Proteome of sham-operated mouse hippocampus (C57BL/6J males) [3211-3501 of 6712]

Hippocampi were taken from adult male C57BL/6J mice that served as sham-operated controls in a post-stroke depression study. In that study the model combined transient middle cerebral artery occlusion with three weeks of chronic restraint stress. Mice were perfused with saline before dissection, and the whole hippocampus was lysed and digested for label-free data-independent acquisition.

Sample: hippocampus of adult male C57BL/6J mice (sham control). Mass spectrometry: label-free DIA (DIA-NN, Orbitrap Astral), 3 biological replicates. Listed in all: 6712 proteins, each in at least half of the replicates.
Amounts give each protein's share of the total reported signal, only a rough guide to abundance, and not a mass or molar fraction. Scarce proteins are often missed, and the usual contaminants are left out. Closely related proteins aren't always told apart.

Arhgap21 (Rho GTPase-activating protein 21) [Q6DFV3]: 27 ppm; Mybbp1a (Myb-binding protein 1A) [Q7TPV4]: 27 ppm; Cadps2 (Calcium-dependent secretion activator 2) [Q8BYR5]: 27 ppm; Capn7 (Calpain-7) [Q9R1S8]: 27 ppm; Tanc1 (Protein TANC1) [Q0VGY8]: 27 ppm; Dnajb14 (DnaJ homolog subfamily B member 14) [Q149L6]: 27 ppm; Lrrc4c (Leucine-rich repeat-containing protein 4C) [Q8C031]: 27 ppm; Commd5 (COMM domain-containing protein 5) [Q8R395]: 27 ppm; Sco2 (Protein SCO2 homolog, mitochondrial) [Q8VCL2]: 27 ppm; Mlip (Muscular LMNA-interacting protein) [Q5FW52]: 27 ppm; Nudt4 (Diphosphoinositol polyphosphate phosphohydrolase 2) [Q8R2U6]: 27 ppm; Cpt1a (Carnitine O-palmitoyltransferase 1, liver isoform) [P97742]: 27 ppm; Rasa1 (RAS p21 protein activator 1) [E9PYG6]: 27 ppm; Eci2 (Enoyl-CoA delta isomerase 2) [Q9WUR2]: 27 ppm; Smpd1 (Sphingomyelin phosphodiesterase) [Q04519]: 27 ppm; Diaph2 (Protein diaphanous homolog 2) [O70566]: 27 ppm.
Agpat5 (1-acyl-sn-glycerol-3-phosphate acyltransferase epsilon) [Q9D1E8]: 27 ppm; Slc7a8 (Large neutral amino acids transporter small subunit 2) [Q9QXW9]: 27 ppm; Golgb1 (Golgb1 protein) [B2RWW2]: 27 ppm; Mylk (Myosin light chain kinase, smooth muscle) [Q6PDN3]: 27 ppm; Atp6ap2 (Renin receptor) [Q9CYN9]: 27 ppm; Sdr39u1 (Epimerase family protein SDR39U1) [Q5M8N4]: 27 ppm; Mrpl45 (Large ribosomal subunit protein mL45) [Q9D0Q7]: 27 ppm; Cars2 (Probable cysteine--tRNA ligase, mitochondrial) [Q8BYM8]: 27 ppm; Hapln3 (Hyaluronan and proteoglycan link protein 3) [Q80WM5]: 27 ppm; Matk (Megakaryocyte-associated tyrosine-protein kinase) [P41242]: 27 ppm; Zw10 (Centromere/kinetochore protein zw10 homolog) [O54692]: 27 ppm; Ndufaf7 (Protein arginine methyltransferase NDUFAF7, mitochondrial) [Q9CWG8]: 27 ppm; Pik3c3 (Phosphatidylinositol 3-kinase catalytic subunit type 3) [Q6PF93]: 27 ppm; Fibp (Acidic fibroblast growth factor intracellular-binding protein) [Q9JI19]: 27 ppm; Ggact (Gamma-glutamylaminecyclotransferase) [Q923B0]: 27 ppm; Rps6ka1 (Ribosomal protein S6 kinase alpha-1) [P18653]: 27 ppm.
Noct (Nocturnin) [O35710]: 27 ppm; Dock1 (Dedicator of cytokinesis protein 1) [Q8BUR4]: 27 ppm; Psme3 (Proteasome activator complex subunit 3) [P61290]: 27 ppm; Tcf20 (Transcription factor 20) [Q9EPQ8]: 27 ppm; Ppp2r2d (Serine/threonine-protein phosphatase 2A 55 kDa regulatory subunit B delta isoform) [Q925E7]: 27 ppm; Cyth1 (Cytohesin-1) [Q9QX11]: 27 ppm; Mvk (Mevalonate kinase) [Q9R008]: 27 ppm; Prrc2c (Protein PRRC2C) [Q3TLH4]: 27 ppm; Pgm2 (Phosphopentomutase) [Q7TSV4]: 26 ppm; Pam16 (Mitochondrial import inner membrane translocase subunit TIM16) [Q9CQV1]: 26 ppm; Rem2 (GTP-binding protein REM 2) [Q8VEL9]: 26 ppm; Dhrs7 (Dehydrogenase/reductase SDR family member 7) [Q9CXR1]: 26 ppm; Gfpt1 (Glutamine--fructose-6-phosphate aminotransferase [isomerizing] 1) [P47856]: 26 ppm; Tmem160 (Transmembrane protein 160) [Q9D938]: 26 ppm; Prpf31 (U4/U6 small nuclear ribonucleoprotein Prp31) [Q8CCF0]: 26 ppm; Map4k5 (Mitogen-activated protein kinase kinase kinase kinase 5) [Q8BPM2]: 26 ppm.
Cfap20 (Cilia- and flagella-associated protein 20) [Q8BTU1]: 26 ppm; Abl2 (Tyrosine-protein kinase ABL2) [Q4JIM5]: 26 ppm; Phkb (Phosphorylase b kinase regulatory subunit beta) [Q7TSH2]: 26 ppm; Abcd3 (ATP-binding cassette sub-family D member 3) [P55096]: 26 ppm; Fbxo3 (F-box only protein 3) [Q9DC63]: 26 ppm; Lmo7 (LIM domain only 7) [E9PYI7]: 26 ppm; Ogfr (Opioid growth factor receptor) [Q99PG2]: 26 ppm; Tigar (Fructose-2,6-bisphosphatase TIGAR) [Q8BZA9]: 26 ppm; Slc6a9 (Sodium- and chloride-dependent glycine transporter 1) [P28571]: 26 ppm; Ypel5 (Protein yippee-like 5) [P62700]: 26 ppm; Mboat7 (Membrane-bound acylglycerophosphatidylinositol O-acyltransferase MBOAT7) [Q8CHK3]: 26 ppm; Nat14 (Probable N-acetyltransferase 14) [Q8BVG8]: 26 ppm; Kcnip2 (A-type potassium channel modulatory protein KCNIP2) [Q9JJ69]: 26 ppm; Cpsf7 (Cleavage and polyadenylation specificity factor subunit 7) [Q8BTV2]: 26 ppm; Birc6 (Dual E2 ubiquitin-conjugating enzyme/E3 ubiquitin-protein ligase BIRC6) [O88738]: 26 ppm; Eef1akmt2 (EEF1A lysine methyltransferase 2) [Q9D853]: 26 ppm.
Nup210 (Nuclear pore membrane glycoprotein 210) [Q9QY81]: 26 ppm; Fam234b (Protein FAM234B) [Q8BYI8]: 26 ppm; Rgs12 (Regulator of G-protein signaling 12) [Q8CGE9]: 26 ppm; Nt5m (5'(3')-deoxyribonucleotidase, mitochondrial) [Q8VCE6]: 26 ppm; Hsd11b1 (11-beta-hydroxysteroid dehydrogenase 1) [P50172]: 26 ppm; Mfsd6 (Major facilitator superfamily domain-containing protein 6) [Q8CBH5]: 26 ppm; Bnip1 (Vesicle transport protein SEC20) [Q6QD59]: 26 ppm; Atxn2 (Ataxin-2) [O70305]: 26 ppm; Clstn3 (Calsyntenin-3) [Q99JH7]: 26 ppm; Acsl4 (Long-chain-fatty-acid--CoA ligase 4) [Q9QUJ7]: 26 ppm; Tm9sf4 (Transmembrane 9 superfamily member 4) [Q8BH24]: 26 ppm; Ccdc9 (Coiled-coil domain-containing protein 9) [Q8VC31]: 26 ppm; Ppat (Amidophosphoribosyltransferase) [Q8CIH9]: 26 ppm; Mix23 (Protein MIX23) [Q8R3Q6]: 26 ppm; Ggps1 (Geranylgeranyl pyrophosphate synthase) [Q9WTN0]: 26 ppm; Rps29 (Small ribosomal subunit protein uS14) [P62274]: 26 ppm.
Trpv2 (Transient receptor potential cation channel subfamily V member 2) [Q9WTR1]: 26 ppm; Tmtc3 (Protein O-mannosyl-transferase TMTC3) [Q8BRH0]: 26 ppm; Vps36 (Vacuolar protein-sorting-associated protein 36) [Q91XD6]: 26 ppm; Sh2b1 (SH2B adapter protein 1) [Q91ZM2]: 26 ppm; Gfer (FAD-linked sulfhydryl oxidase ALR) [P56213]: 26 ppm; Stat1 (Signal transducer and activator of transcription 1) [P42225]: 26 ppm; Fam98a (Protein FAM98A) [Q3TJZ6]: 26 ppm; Ptms (Parathymosin) [Q9D0J8]: 26 ppm; Igsf21 (Immunoglobulin superfamily member 21) [Q7TNR6]: 26 ppm; Pi4k2a (Phosphatidylinositol 4-kinase type 2-alpha) [Q2TBE6]: 26 ppm; Numb (Protein numb homolog) [Q9QZS3]: 26 ppm; Cdc42bpa (Serine/threonine-protein kinase MRCK alpha) [Q3UU96]: 26 ppm; Pla2g7 (Platelet-activating factor acetylhydrolase) [Q60963]: 26 ppm; Mms19 (MMS19 nucleotide excision repair protein homolog) [Q9D071]: 26 ppm; Pcbp3 (Poly(rC)-binding protein 3) [P57722]: 26 ppm; Oxsm (3-oxoacyl-[acyl-carrier-protein] synthase, mitochondrial) [Q9D404]: 26 ppm.
Asap2 (Arf-GAP with SH3 domain, ANK repeat and PH domain-containing protein 2) [Q7SIG6]: 26 ppm; Mrps27 (Small ribosomal subunit protein mS27) [Q8BK72]: 26 ppm; Cisd2 (CDGSH iron-sulfur domain-containing protein 2) [Q9CQB5]: 26 ppm; GOLGA7B (Golgin subfamily A member 7B) [Q9D428]: 26 ppm; Yme1l1 (ATP-dependent zinc metalloprotease YME1L1) [O88967]: 26 ppm; Ptprn2 (Receptor-type tyrosine-protein phosphatase N2) [P80560]: 26 ppm; Stau1 (Double-stranded RNA-binding protein Staufen homolog 1) [Q9Z108]: 25 ppm; Dcaf7 (DDB1- and CUL4-associated factor 7) [P61963]: 25 ppm; Get4 (Golgi to ER traffic protein 4 homolog) [Q9D1H7]: 25 ppm; Ralb (Ras-related protein Ral-B) [Q9JIW9]: 25 ppm; Bltp1 (Bridge-like lipid transfer protein family member 1) [A2AAE1]: 25 ppm; Pid1 (PTB-containing, cubilin and LRP1-interacting protein) [Q3UBG2]: 25 ppm; Dpp9 (Dipeptidyl peptidase 9) [Q8BVG4]: 25 ppm; Pdcd4 (Programmed cell death protein 4) [Q61823]: 25 ppm; Seh1l (Nucleoporin SEH1) [Q8R2U0]: 25 ppm; Pym1 (Partner of Y14 and mago) [Q8CHP5]: 25 ppm.
Tmem19 (Transmembrane protein 19) [Q91W52]: 25 ppm; Pnkd (Probable thioesterase PNKD) [Q69ZP3]: 25 ppm; Sorcs2 (VPS10 domain-containing receptor SorCS2) [Q9EPR5]: 25 ppm; Plekhg5 (Pleckstrin homology domain-containing family G member 5) [Q66T02]: 25 ppm; Gjb6 (Gap junction beta-6 protein) [P70689]: 25 ppm; Cmip (C-Maf-inducing protein) [Q9D486]: 25 ppm; Rngtt (mRNA-capping enzyme) [O55236]: 25 ppm; Srp68 (Signal recognition particle subunit SRP68) [Q8BMA6]: 25 ppm; Tenm3 (Teneurin-3) [Q9WTS6]: 25 ppm; Nsdhl (Sterol-4-alpha-carboxylate 3-dehydrogenase, decarboxylating) [Q9R1J0]: 25 ppm; Srprb (Signal recognition particle receptor subunit beta) [P47758]: 25 ppm; S100a13 (Protein S100-A13) [P97352]: 25 ppm; Itih1 (Inter-alpha-trypsin inhibitor heavy chain H1) [Q61702]: 25 ppm; Ankrd29 (Ankyrin repeat domain 29) [D3YVV3]: 25 ppm; C2cd5 (C2 domain-containing protein 5) [Q7TPS5]: 25 ppm; Fdx2 (Ferredoxin-2, mitochondrial) [Q9CPW2]: 25 ppm.
Dctn5 (Dynactin subunit 5) [Q9QZB9]: 25 ppm; Faim (Fas apoptotic inhibitory molecule 1) [Q9WUD8]: 25 ppm; Hmbs (Porphobilinogen deaminase) [P22907]: 25 ppm; Otud6b (Deubiquitinase OTUD6B) [Q8K2H2]: 25 ppm; Clip3 (CAP-Gly domain-containing linker protein 3) [B9EHT4]: 25 ppm; S100a1 (Protein S100-A1) [P56565]: 25 ppm; Ube4a (Ubiquitin conjugation factor E4 A) [E9Q735]: 25 ppm; Lysmd1 (LysM and putative peptidoglycan-binding domain-containing protein 1) [Q9D0E3]: 25 ppm; Acp2 (Lysosomal acid phosphatase) [P24638]: 25 ppm; Jph3 (Junctophilin-3) [Q9ET77]: 25 ppm; Plgrkt (Plasminogen receptor (KT)) [Q9D3P8]: 25 ppm; Mon2 (Protein MON2 homolog) [Q80TL7]: 25 ppm; Pgs1 (CDP-diacylglycerol--glycerol-3-phosphate 3-phosphatidyltransferase, mitochondrial) [Q8BHF7]: 25 ppm; Dpm1 (Dolichol-phosphate mannosyltransferase subunit 1) [O70152]: 25 ppm; Dnajc9 (DnaJ homolog subfamily C member 9) [Q91WN1]: 25 ppm; Lrrc73 (Gm88 protein) [B2RWC4]: 25 ppm.
Dhx30 (ATP-dependent RNA helicase DHX30) [Q99PU8]: 25 ppm; Akap10 (A-kinase anchor protein 10, mitochondrial) [O88845]: 25 ppm; Selenot (Thioredoxin reductase-like selenoprotein T) [P62342]: 25 ppm; Atp13a1 (Endoplasmic reticulum transmembrane helix translocase) [Q9EPE9]: 25 ppm; Top2b (DNA topoisomerase 2-beta) [Q64511]: 25 ppm; Calcoco1 (Calcium-binding and coiled-coil domain-containing protein 1) [Q8CGU1]: 25 ppm; Vps35l (VPS35 endosomal protein-sorting factor-like) [Q8BWQ6]: 25 ppm; Tbck (TBC domain-containing protein kinase-like protein) [Q8BM85]: 25 ppm; Ahsg (Alpha-2-HS-glycoprotein) [P29699]: 25 ppm; Dhodh (Dihydroorotate dehydrogenase (quinone), mitochondrial) [O35435]: 25 ppm; Cstf2 (Cleavage stimulation factor subunit 2) [Q8BIQ5]: 25 ppm; Cherp (Calcium homeostasis endoplasmic reticulum protein) [Q8CGZ0]: 25 ppm; Xpo5 (Exportin-5) [Q924C1]: 25 ppm; Rdh11 (Retinol dehydrogenase 11) [Q9QYF1]: 25 ppm; Acads (Short-chain specific acyl-CoA dehydrogenase, mitochondrial) [Q07417]: 25 ppm; Hecw2 (E3 ubiquitin-protein ligase HECW2) [Q6I6G8]: 25 ppm.
Rabep2 (Rab GTPase-binding effector protein 2) [Q91WG2]: 24 ppm; Pde10a (cAMP and cAMP-inhibited cGMP 3',5'-cyclic phosphodiesterase 10A) [Q8CA95]: 24 ppm; Mrps31 (Small ribosomal subunit protein mS31) [Q61733]: 24 ppm; Adgrb1 (Adhesion G protein-coupled receptor B1) [Q3UHD1]: 24 ppm; Rab27a (Ras-related protein Rab-27A) [Q9ERI2]: 24 ppm; Ttc9b (Tetratricopeptide repeat protein 9B) [Q9D6E4]: 24 ppm; Igkv6-23 (Immunoglobulin kappa variable 6-23) [A0A140T8N5]: 24 ppm; Dpp7 (Dipeptidyl peptidase 2) [Q9ET22]: 24 ppm; Atg2b (Autophagy-related protein 2 homolog B) [Q80XK6]: 24 ppm; Tcp11l1 (T-complex protein 11-like protein 1) [Q8BTG3]: 24 ppm; Slc39a6 (Zinc transporter ZIP6) [Q8C145]: 24 ppm; Lpcat4 (Lysophospholipid acyltransferase LPCAT4) [Q6NVG1]: 24 ppm; Ric8a (Chaperone Ric-8A) [Q3TIR3]: 24 ppm; Acsf3 (Malonate--CoA ligase ACSF3, mitochondrial) [Q3URE1]: 24 ppm; Pla2g15 (Lysosomal phospholipase A and acyltransferase) [Q8VEB4]: 24 ppm; Dnajb5 (DnaJ homolog subfamily B member 5) [O89114]: 24 ppm.
Guk1 (Guanylate kinase) [Q64520]: 24 ppm; Rcn1 (Reticulocalbin-1) [Q05186]: 24 ppm; Eif2b3 (Translation initiation factor eIF2B subunit gamma) [A0AUM9]: 24 ppm; Igkv12-41 (Immunoglobulin kappa chain variable 12-41) [P01635]: 24 ppm; Ppm1l (Protein phosphatase 1L) [Q8BHN0]: 24 ppm; Wdr20 (Uncharacterized protein) [Q3ULP2]: 24 ppm; Reps1 (RalBP1-associated Eps domain-containing protein 1) [O54916]: 24 ppm; Islr2 (Immunoglobulin superfamily containing leucine-rich repeat protein 2) [Q5RKR3]: 24 ppm; Mrps22 (Small ribosomal subunit protein mS22) [Q9CXW2]: 24 ppm; Ermp1 (Endoplasmic reticulum metallopeptidase 1) [Q3UVK0]: 24 ppm; Fsd1l (FSD1-like protein) [Q8BYN5]: 24 ppm; Vamp7 (Vesicle-associated membrane protein 7) [P70280]: 24 ppm; Pfdn6 (Prefoldin subunit 6) [Q03958]: 24 ppm; Prr36 (Proline rich 36) [E9PV26]: 24 ppm; Syap1 (Synapse-associated protein 1) [Q9D5V6]: 24 ppm; Lclat1 (Lysocardiolipin acyltransferase 1) [Q3UN02]: 24 ppm.
Hdhd5 (Haloacid dehalogenase-like hydrolase domain-containing 5) [Q91WM2]: 24 ppm; Mark4 (MAP/microtubule affinity-regulating kinase 4) [Q8CIP4]: 24 ppm; Slc25a10 (Mitochondrial dicarboxylate carrier) [Q9QZD8]: 24 ppm; Amigo1 (Amphoterin-induced protein 1) [Q80ZD8]: 24 ppm; Vwa1 (von Willebrand factor A domain-containing protein 1) [Q8R2Z5]: 24 ppm; Ttbk1 (Tau-tubulin kinase 1) [Q6PCN3]: 24 ppm; Hax1 (HCLS1-associated protein X-1) [O35387]: 24 ppm; Cdr2l (Cerebellar degeneration-related protein 2-like) [A2A6T1]: 24 ppm; Fam81a (Protein FAM81A) [Q3UXZ6]: 24 ppm; Smarcb1 (SWI/SNF-related matrix-associated actin-dependent regulator of chromatin subfamily B member 1) [Q9Z0H3]: 24 ppm; Isoc1 (Isochorismatase domain-containing protein 1) [Q91V64]: 24 ppm; Phf14 (PHD finger protein 14) [Q9D4H9]: 24 ppm; Elp4 (Elongator complex protein 4) [Q9ER73]: 24 ppm; Adrm1 (Proteasomal ubiquitin receptor ADRM1) [Q9JKV1]: 24 ppm; Selenoo (Protein adenylyltransferase SelO, mitochondrial) [Q9DBC0]: 24 ppm; Slc7a11 (Cystine/glutamate transporter) [Q9WTR6]: 24 ppm.
Numa1 (Nuclear mitotic apparatus protein 1) [E9Q7G0]: 24 ppm; Homer2 (Homer protein homolog 2) [Q9QWW1]: 24 ppm; Ptcd3 (Small ribosomal subunit protein mS39) [Q14C51]: 24 ppm; Dars2 (Aspartate--tRNA ligase, mitochondrial) [Q8BIP0]: 24 ppm; Ildr2 (Immunoglobulin-like domain-containing receptor 2) [B5TVM2]: 24 ppm; Smc1a (Structural maintenance of chromosomes protein 1A) [Q9CU62]: 24 ppm; Ndufaf5 (Arginine-hydroxylase NDUFAF5, mitochondrial) [A2APY7]: 24 ppm; Ppp6r1 (Serine/threonine-protein phosphatase 6 regulatory subunit 1) [Q7TSI3]: 24 ppm; Iba57 (Iron-sulfur cluster assembly factor IBA57, mitochondrial) [Q8CAK1]: 24 ppm; Mrpl58 (Large ribosomal subunit protein mL62) [Q8R035]: 24 ppm; Larp6 (La-related protein 6) [Q8BN59]: 24 ppm; Cnot9 (CCR4-NOT transcription complex subunit 9) [Q9JKY0]: 24 ppm; Stk25 (Serine/threonine-protein kinase 25) [Q9Z2W1]: 24 ppm; Hdac6 (Protein deacetylase HDAC6) [Q9Z2V5]: 24 ppm; Kcnj3 (G protein-activated inward rectifier potassium channel 1) [P63250]: 24 ppm; Babam2 (BRISC and BRCA1-A complex member 2) [Q8K3W0]: 24 ppm.
Slc4a7 (Sodium bicarbonate cotransporter 3) [Q8BTY2]: 24 ppm; Abhd4 ((Lyso)-N-acylphosphatidylethanolamine lipase) [Q8VD66]: 24 ppm; Strada (STE20-related kinase adapter protein alpha) [Q3UUJ4]: 24 ppm; Kcnj10 (ATP-sensitive inward rectifier potassium channel 10) [Q9JM63]: 24 ppm; Pir (Pirin) [Q9D711]: 24 ppm; Unc5a (Netrin receptor UNC5A) [Q8K1S4]: 24 ppm; Gprc5b (G-protein coupled receptor family C group 5 member B) [Q923Z0]: 23 ppm; Lypd1 (Ly6/PLAUR domain-containing protein 1) [Q8BLC3]: 23 ppm; Taok2 (Serine/threonine-protein kinase TAO2) [Q6ZQ29]: 23 ppm; Cd2ap (CD2-associated protein) [Q9JLQ0]: 23 ppm; mt-Nd2 (NADH-ubiquinone oxidoreductase chain 2) [P03893]: 23 ppm; Metap1 (Methionine aminopeptidase 1) [Q8BP48]: 23 ppm; Raph1 (Ras association (RalGDS/AF-6) and pleckstrin homology domains 1) [F2Z3U3]: 23 ppm; Pip4p1 (Type 1 phosphatidylinositol 4,5-bisphosphate 4-phosphatase) [Q3TWL2]: 23 ppm; Abcg2 (Broad substrate specificity ATP-binding cassette transporter ABCG2) [Q7TMS5]: 23 ppm; Taco1 (Translational activator of cytochrome c oxidase 1) [Q8K0Z7]: 23 ppm.
Lars2 (Probable leucine--tRNA ligase, mitochondrial) [Q8VDC0]: 23 ppm; Adcy1 (Adenylate cyclase type 1) [O88444]: 23 ppm; Limd2 (LIM domain-containing protein 2) [Q8BGB5]: 23 ppm; Tspyl4 (Testis-specific Y-encoded-like protein 4) [Q8VD63]: 23 ppm; Hspbp1 (Hsp70-binding protein 1) [Q99P31]: 23 ppm; Thoc2 (THO complex subunit 2) [B1AZI6]: 23 ppm; Rae1 (mRNA export factor) [Q8C570]: 23 ppm; Crocc (Rootletin) [Q8CJ40]: 23 ppm; Tpm2 (Tropomyosin beta chain) [P58774]: 23 ppm; Abcb8 (Mitochondrial potassium channel ATP-binding subunit) [Q9CXJ4]: 23 ppm; Tiam2 (Rho guanine nucleotide exchange factor TIAM2) [Q6ZPF3]: 23 ppm; Gpcpd1 (Glycerophosphocholine phosphodiesterase GPCPD1) [Q8C0L9]: 23 ppm; Camsap2 (Calmodulin-regulated spectrin-associated protein 2) [Q8C1B1]: 23 ppm; Pdzd8 (PDZ domain-containing protein 8) [B9EJ80]: 23 ppm; Ctps1 (CTP synthase 1) [P70698]: 23 ppm; Pbrm1 (Protein polybromo-1) [Q8BSQ9]: 23 ppm.
Hspa14 (Heat shock 70 kDa protein 14) [Q99M31]: 23 ppm; Grk6 (G protein-coupled receptor kinase 6) [O70293]: 23 ppm; Zfyve19 (Abscission/NoCut checkpoint regulator) [Q9DAZ9]: 23 ppm; Wdr12 (Ribosome biogenesis protein WDR12) [Q9JJA4]: 23 ppm; Sphkap (A-kinase anchor protein SPHKAP) [Q6NSW3]: 23 ppm; Spata2l (Spermatogenesis-associated protein 2-like protein) [Q8BNN1]: 23 ppm; Napepld (N-acyl-phosphatidylethanolamine-hydrolyzing phospholipase D) [Q8BH82]: 23 ppm; Bax (Apoptosis regulator BAX) [Q07813]: 23 ppm; Commd7 (COMM domain-containing protein 7) [Q8BG94]: 23 ppm; Me2 (NAD-dependent malic enzyme, mitochondrial) [Q99KE1]: 23 ppm; Phaf1 (Phagosome assembly factor 1) [Q922R1]: 23 ppm; Galk2 (N-acetylgalactosamine kinase) [Q68FH4]: 23 ppm; Ccdc47 (PAT complex subunit CCDC47) [Q9D024]: 23 ppm; Prex1 (Phosphatidylinositol 3,4,5-trisphosphate-dependent Rac exchanger 1 protein) [Q69ZK0]: 23 ppm; Cbl (E3 ubiquitin-protein ligase CBL) [P22682]: 23 ppm; Ncbp2 (Nuclear cap-binding protein subunit 2) [Q9CQ49]: 23 ppm.
Acap2 (Arf-GAP with coiled-coil, ANK repeat and PH domain-containing protein 2) [Q6ZQK5]: 23 ppm; Pdlim3 (PDZ and LIM domain protein 3) [O70209]: 23 ppm; Washc2 (WASH complex subunit 2) [Q6PGL7]: 23 ppm; Sec61a1 (Protein transport protein Sec61 subunit alpha isoform 1) [P61620]: 23 ppm; Mmaa (Methylmalonic aciduria type A homolog, mitochondrial) [Q8C7H1]: 23 ppm; Gap43 (Neuromodulin) [P06837]: 23 ppm; Ccdc85a (Coiled-coil domain-containing protein 85A) [Q5SP85]: 23 ppm; Plbd2 (Putative phospholipase B-like 2) [Q3TCN2]: 23 ppm; Triqk (Triple QxxK/R motif-containing protein) [B2B9E1]: 23 ppm; Coq8a (Atypical kinase COQ8A, mitochondrial) [Q60936]: 23 ppm; Fntb (Protein farnesyltransferase subunit beta) [Q8K2I1]: 23 ppm; Ppp1r37 (Protein phosphatase 1 regulatory subunit 37) [Q8BKR5]: 23 ppm; Ubtd2 (Ubiquitin domain-containing protein 2) [Q6PGH0]: 23 ppm; Dtymk (Thymidylate kinase) [P97930]: 23 ppm; Mrpl51 (Large ribosomal subunit protein mL51) [Q9CPY1]: 23 ppm; Ddhd1 (Phospholipase DDHD1) [Q80YA3]: 23 ppm.
Prkag1 (5'-AMP-activated protein kinase subunit gamma-1) [O54950]: 23 ppm; Efr3a (Protein EFR3 homolog A) [Q8BG67]: 23 ppm; Sidt1 (SID1 transmembrane family member 1) [Q6AXF6]: 23 ppm.